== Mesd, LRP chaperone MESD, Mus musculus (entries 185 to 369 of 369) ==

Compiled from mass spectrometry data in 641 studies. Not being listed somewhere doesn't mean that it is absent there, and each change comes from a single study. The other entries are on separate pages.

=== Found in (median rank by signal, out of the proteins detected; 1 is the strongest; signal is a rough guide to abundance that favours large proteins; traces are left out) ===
* neural retina  no. 2000 of 6200 (2 studies, 1900 to 2200)
* cecum  no. 1700 of 4200 (1 study)
* 3T3-L1 adipocytes  no. 1400 of 3000 (1 study)
* rectus femoris muscle  no. 1400 of 2700 (1 study)
* cerebrospinal fluid  no. 1100 of 1800 (1 study)
* neural progenitor cells  no. 1800 of 4600 (2 studies, 1600 to 2000)
* renal proximal tubule cells  no. 1200 of 2000 (1 study)
* cortical GFP-negative cells  no. 1700 of 3900 (2 studies, 1500 to 1900)
* Pfa1 embryonic fibroblasts  no. 1400 of 2800 (1 study)
* jejunum  no. 2000 of 5400 (3 studies, 1300 to 2400)
* activated CD4+ T cells  no. 1800 of 4600 (2 studies, 1400 to 2300)
* LM3 cells  no. 2000 of 5800 (1 study)
* bone marrow-derived dendritic cells (Mus musculus with Murine coronavirus)  no. 1400 of 2600 (1 study)
* brain  no. 2100 of 5800 (32 studies, middle half 1700 to 2600)
* dentate gyrus granule cell layer  no. 1700 of 3700 (1 study)
* MH22a cells  no. 2200 of 6300 (1 study)
* quadriceps muscle  no. 1700 of 3700 (2 studies, 1100 to 2300)
* aortic arch  no. 1100 of 1700 (1 study)
* cortico-hippocampal neurons  no. 1700 of 3800 (1 study)
* AML cells  no. 2100 of 5600 (1 study)
* muscle-tendon junction  no. 1600 of 3400 (1 study)
* left ventricle  no. 1900 of 4900 (4 studies, 1700 to 2200)
* MIN6 cells  no. 2100 of 5600 (2 studies, 1100 to 3000)
* brown adipose tissue  no. 1900 of 4700 (7 studies, 550 to 2700)
* retinal progenitor cells  no. 1900 of 4700 (1 study)
* γδT17 cells  no. 2200 of 6100 (1 study)
* spermatocytes  no. 2400 of 7000 (1 study)
* mixed forebrain culture  no. 1600 of 3300 (1 study)
* hippocampal CA pyramidal cell layer  no. 1700 of 3800 (1 study)
* frontal cortex  no. 2100 of 5400 (2 studies, 1300 to 2900)
* full-grown oocytes  no. 1600 of 3400 (1 study)
* right ventricle  no. 2000 of 4900 (3 studies, 1700 to 2400)
* primary neurons  no. 2700 of 9200 (1 study)
* skeletal muscle  no. 1700 of 3500 (10 studies, middle half 1200 to 2100)
* spinal cord macrophages  no. 2700 of 8400 (1 study)
* lung tumor  no. 2100 of 5000 (2 studies, 1200 to 2900)
* cytotoxic T cells  no. 2400 of 6600 (5 studies, 1900 to 3000)
* lens fiber cells  no. 1400 of 2300 (1 study)
* hippocampus  no. 2100 of 5100 (26 studies, middle half 1800 to 2600)
* MutuDC cells  no. 2400 of 6400 (1 study)
* tendon  no. 1800 of 3600 (1 study)
* spinal cord  no. 2200 of 5300 (2 studies, 1600 to 2700)
* midbrain  no. 2100 of 5100 (1 study)
* brainstem  no. 2100 of 5000 (2 studies, 1600 to 2600)
* iKras PDAC cells  no. 2200 of 5100 (1 study)
* B16-F10 cells  no. 2600 of 7400 (1 study)
* late 1-cell embryo  no. 2200 of 5200 (2 studies, 2000 to 2400)
* heart  no. 2000 of 4300 (24 studies, middle half 1700 to 2200)
* colon epithelium (Mus musculus with Citrobacter rodentium)  no. 2400 of 6300 (1 study)
* proximal colon  no. 2400 of 5900 (1 study)
* sublingual gland  no. 1900 of 3900 (1 study)
* B cells  no. 2400 of 6000 (3 studies, 810 to 4300)
* activated B cells  no. 2700 of 7800 (2 studies, 2100 to 3400)
* Hoxb8-derived neutrophils  no. 1900 of 3900 (1 study)
* MII oocytes  no. 2300 of 5200 (2 studies, 2200 to 2300)
* peritoneal exudate cells  no. 2200 of 4700 (1 study)
* ML-1 cells  no. 2600 of 7000 (1 study)
* embryonic cerebral cortex  no. 2500 of 6200 (2 studies, 1400 to 3600)
* blood myeloid cells  no. 2500 of 6000 (1 study)
* alveolar type 2 cells  no. 2000 of 3700 (1 study)
* immortalized macrophages  no. 2300 of 4900 (1 study)
* circle of Willis  no. 2000 of 4000 (1 study)
* bone marrow-derived macrophages (Mus musculus with Mycobacterium avium)  no. 1500 of 2100 (1 study)
* morula  no. 1900 of 3300 (1 study)
* distal colon  no. 2500 of 6000 (1 study)
* gastrocnemius muscle  no. 2100 of 4100 (3 studies, 1800 to 2700)
* ileum  no. 2600 of 6100 (1 study)
* spleen T cells  no. 1900 of 3300 (1 study)
* lymph node T cells  no. 2800 of 7000 (1 study)
* naive CD8+ T cells  no. 2300 of 4700 (2 studies, 1700 to 3000)
* RAW264.7 cells (Mus musculus with Streptococcus suis)  no. 1800 of 2800 (1 study)
* bone marrow monocytes  no. 2200 of 4100 (1 study)
* cortical neurons (Mus musculus with West Nile virus)  no. 2400 of 4800 (1 study)
* colon (Mus musculus with Citrobacter rodentium)  no. 2400 of 4700 (1 study)
* striatum  no. 2600 of 5700 (7 studies, 950 to 3100)
* submandibular gland  no. 2200 of 3900 (1 study)
* reprogrammed hepatocytes  no. 2200 of 3800 (1 study)
* primary hepatocytes  no. 2600 of 4900 (2 studies, 2400 to 2700)
* retina  no. 2500 of 4600 (8 studies, middle half 2000 to 2800)
* prefrontal cortex  no. 2800 of 5600 (4 studies, 2300 to 3100)
* alveolar macrophages  no. 2400 of 4000 (1 study)
* activated splenocytes  no. 2700 of 5000 (1 study)
* forepaw  no. 2200 of 3500 (1 study)
* lung neutrophils  no. 2400 of 4000 (2 studies, 2100 to 2700)
* KP-1 cells  no. 2300 of 3600 (1 study)
* corpus callosum  no. 2800 of 5100 (2 studies, 2300 to 3300)
* osteoclasts  no. 2300 of 3500 (1 study)
* skin fibroblasts  no. 2900 of 5400 (1 study)
* KPK cells  no. 2400 of 3700 (1 study)
* fetal liver HSPCs  no. 2600 of 3800 (1 study)
* Th17 cells  no. 3300 of 6000 (1 study)
* nucleus accumbens  no. 3100 of 5400 (1 study)
* T-cell blasts  no. 2700 of 4100 (1 study)
* late 2-cell embryo  no. 3100 of 5200 (2 studies, 2900 to 3300)
* liver endothelial cells  no. 2800 of 4100 (1 study)
* mammary xenograft tumor (Homo sapiens with Mus musculus)  no. 4300 of 8100 (1 study)
* mini-oocytes  no. 4000 of 6000 (1 study)

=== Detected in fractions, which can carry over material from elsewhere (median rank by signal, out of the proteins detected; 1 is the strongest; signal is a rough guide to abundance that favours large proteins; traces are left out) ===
* brain microvessels, microvascular fragments  no. 250 of 9100 (1 study)
* small intestinal epithelial cells, membranes  no. 270 of 6400 (1 study)
* mesothelial cells, membranes  no. 390 of 6000 (1 study)
* bone marrow, membranes  no. 690 of 8500 (1 study)
* C2C12 cells, cytoplasm  no. 670 of 6900 (1 study)
* blood plasma, extracellular vesicles  no. 350 of 1500 (1 study)
* small intestinal epithelial cells, cytosol  no. 640 of 4900 (1 study)
* dental epithelium, nucleus  no. 460 of 2000 (1 study)
* brain, extracellular vesicles  no. 520 of 2100 (1 study)
* embryonic fibroblasts, membranes  no. 730 of 3700 (1 study)
* primary hepatocytes, culture medium  no. 660 of 2900 (1 study)
* gonadal white adipocytes, culture medium  no. 1100 of 6900 (1 study)
* lung, extracellular vesicles  no. 710 of 2600 (1 study)
* mesothelial cells, cytosol  no. 900 of 4200 (1 study)
* brown adipocytes, mitochondria  no. 840 of 3200 (1 study)
* heart left ventricle, soluble fraction  no. 980 of 3800 (1 study)
* hepatic stellate cells, membranes  no. 1100 of 3900 (1 study)
* astrocytes, culture medium  no. 1000 of 3400 (1 study)
* embryonic stem cells, nucleus  no. 1200 of 4200 (1 study)
* gastrocnemius muscle, soluble fraction  no. 1300 of 4300 (1 study)
* cortical neuron soma, soma  no. 1500 of 5800 (1 study)
* liver, cytoplasm  no. 1600 of 6600 (1 study)
* hippocampus, synaptosomes  no. 2200 of 8100 (1 study)

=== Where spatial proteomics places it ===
* endoplasmic reticulum and golgi apparatus  E14TG2a cells
* endoplasmic reticulum  cortical neurons

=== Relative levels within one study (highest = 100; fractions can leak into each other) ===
* liver 100, kidney 87, brain 47
* lung 100, kidney 68, thymus 55, spleen 45
* blastocyst 100, MII oocytes 78, late 1-cell embryo 74, late 2-cell embryo 51, down to morula 29
* skeletal muscle 100, kidney 83, small intestine 77, gonadal adipose tissue 70, down to brain 33
* fractions of neural stem cells: whole 100, nucleus 79, cytosol 49
* fractions of 4T1 cells: motile vesicles 100, blebbisomes 18, 2800 g pellet 11, large extracellular vesicles 6, down to small extracellular vesicles 1

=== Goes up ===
* obese vs lean mice, ultracentrifugation-isolated AdEVs — adipocyte-derived extracellular vesicles from epididymal white adipose tissue of male C57BL/6J mice, isolated by ultracentrifugation — 2.2x (n=4)
* LPS + IL-4 stimulation vs naive — primary B cells from mouse lymph nodes, activated in culture — 1.6x (n=3)
* activated vs naive — primary B cells from mouse lymph nodes — 3x (n=3)
* LPS and IL-4 (24 h) vs naive — CD19+ B cells sorted from lymph nodes of adult C57BL/6 mice — 1.6x (n=3)
* anti-CD40 (40 h) vs naive — B cells purified from lymph nodes of adult C57BL/6 mice — 1.6x (n=3)
* blastocyst vs full-grown oocyte — blastocysts from C57BL/6J female x PWK/PhJ male mice, cultured in vitro from 8-cell embryos vs full-grown oocytes of C57BL/6J female mice — 3.2x (n=2)
* Emc3 knockout vs floxed control — brown adipose tissue of mice — 1.8x (n=3)
* neonatal vs normal-hearing adult — cochleae of male BALB/c mice vs cochleae of adult male BALB/c mice — 2.1x (n=3)
* CYLD-deficient vs wild-type, day 3 of reprogramming — mouse embryonic fibroblasts and early iPSC colonies during reprogramming with Yamanaka factors — 1.8x (n=3)
* CYLD-deficient vs wild-type, day 4 of reprogramming — mouse embryonic fibroblasts and early iPSC colonies during reprogramming with Yamanaka factors — 1.7x (n=3)
* 2i + LIF medium vs serum + LIF medium — 46C mouse embryonic stem cells — 1.5x (n=2)
* heterozygous Chchd10 mutant knock-in vs wild type — heart tissue of mice — 1.7x (n=4)
* Rbm20-R636Q homozygous (DCM) vs wild type, both given PBS — hearts of mice — 1.6x (n=4)
* high-fat diet-induced obesity vs chow-fed control — inguinal white adipose tissue of adult male C57BL/6J mice — 2.1x (n=5)
* DEN-induced tumor vs saline-treated liver — mitochondria isolated from liver of adult C3H/HeJ mice — 2.3x (n=8)
* DEN-induced tumor vs nontumor tissue of DEN-treated mice — mitochondria isolated from liver of adult C3H/HeJ mice — 2.4x (n=9)
* hepatocyte-specific HyD-LIR-Venus expression (Alb-Cre) vs HyD-LIR flox/flox control without Cre — livers of 5-week-old HyD-LIR flox/flox mice — 1.9x
* hepatocyte Tsc1 knockout with RagA GTP vs wild type — livers of adult female mice after 24 h fasting — 1.4x (n=4)
* hepatocyte-specific Atg7 knockout vs control — cytoplasmic fraction of livers from 3-month-old C57BL/6 mice — 2.6x
* hepatocyte Atg7 knockout with p62 S351A vs control — cytoplasmic fraction of livers from 3-month-old C57BL/6 mice — 2.2x
* hepatocyte Atg7 knockout with p62 T352A vs control — cytoplasmic fraction of livers from 3-month-old C57BL/6 mice — 2.2x
* IgE, IL-4 and IL-33 vs untreated — cultured primary mouse mast cells — 1.5x (n=4)
* day 21 vs day 7 of osteogenic differentiation — matrix vesicles isolated from extracellular matrix of MC3T3-E1 mouse osteoblast cultures — 2.1x (n=3)
* RNF185 shRNA knockdown vs empty pLKO vector control — mouse prostate cancer MPC3 cells — 1.5x (n=3)
* valinomycin vs vehicle — mouse NIH-3T3 fibroblasts — 3.7x (n=3)
* postnatal day 15 vs day 10 — oocytes isolated from mouse ovaries — 2x (n=6)
* beta-cell Atg7 knockout vs littermate control — islets of Langerhans from young adult mice — 1.9x (n=3)
* zygotene vs leptotene spermatocytes — sorted male germ cells from mouse testis — 2.5x (n=3)
* early pachytene vs zygotene spermatocytes — sorted male germ cells from mouse testis — 2.2x (n=3)

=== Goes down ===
* mTOR inhibitor (5 days) vs normal E4.5 — single pre-implantation mouse embryos — 1.7x (n=4)
* leukemia with heterozygous mutant IL7R vs control pro/pre-B cells — sorted CD45-intermediate B220-intermediate IgM-negative pro- and pre-B cell precursors from bone marrow of mice — 1.5x (n=3)
* CD3/CD28 stimulation for 48 h vs not stimulated, Foxk1 knockout — CD8+ T cells from wild-type mice — 1.8x (n=4)
* Clpp knockout plus Lonp1 knockdown vs control — immortalized mouse embryonic fibroblasts — 1.7x (n=3)
* 48 h of epiblast-like cell induction vs untreated — mouse embryonic stem cells (E14TG2a) differentiated towards epiblast-like cells — 1.6x (n=4)
* 72 h of epiblast-like cell induction vs untreated — mouse embryonic stem cells (E14TG2a) differentiated towards epiblast-like cells — 1.5x (n=4)
* serum/LIF steady state vs 2iL ground state — mouse E14Tg2a embryonic stem cells — 1.6x (n=3)
* day 4 neutrophils vs day 0 progenitors, control cells — neutrophils differentiated from mouse Hoxb8 cells for 4 days vs mouse Hoxb8 cell-derived progenitors, before differentiation — 1.6x (n=3)
* lean-mouse adipocyte EVs (ultracentrifugation) vs vehicle — SILAC heavy-labelled mouse MIN6 insulinoma cells — 1.6x (n=4)
* 4F mini-oocytes (day 21) vs in vivo fully grown oocytes — oocyte-like cells (mini-oocytes) induced in culture from mouse embryonic stem cells vs fully grown oocytes collected from ovaries of mice — 1.9x (n=3)
* Mettl9 knockout vs wild type — neural stem cells differentiated in culture from mouse E14 embryonic stem cells — 1.5x (n=3)
* valinomycin with oleic acid vs valinomycin alone — mouse NIH-3T3 fibroblasts — 1.9x (n=3)
* postnatal day 5 vs day 2 — oocytes isolated from mouse ovaries — 1.7x (n=6)

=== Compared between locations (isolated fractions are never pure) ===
* MoVes vs small EVs — extracellular vesicles from mouse 4T1 breast cancer cells — 80x higher (n=3)
* MoVes vs large EVs — extracellular vesicles from mouse 4T1 breast cancer cells — 14x higher (n=3)
* isolated brain endothelial cells vs full brain tissue — Mus musculus — 2.8x higher (n=4)
* GFP-positive interneurons vs GFP-negative cells, both from sham mice — Mus musculus — 1.6x higher (n=6)
* kidney vs brain — Mus musculus — 1.8x higher (n=2)
* left atrium vs left ventricle — heart tissue of mice — 1.5x higher (n=3)
* liver vs brain — Mus musculus — 2.2x higher (n=2)
* liver vs brain — Mus musculus — 1.3x higher (n=2)
* lung vs liver, ZT7 — Mus musculus nuclear extract — 2.2x higher (n=3)
* nucleus vs cytosol — mouse neural stem cells — 1.6x higher (n=4)
* sorted mast cells vs total peritoneal exudate cells — Mus musculus — 1.5x higher (n=6)
* pDC vs cDC1 — Mus musculus — 2.3x higher (n=4)
* pDC vs cDC2 — Mus musculus — 1.8x higher (n=4)
* podocytes vs endothelial cells — Mus musculus — 1.7x higher (n=5)
* exosomes vs parental cell lysate — Mus musculus T-cell blasts — 4.2x higher (n=3)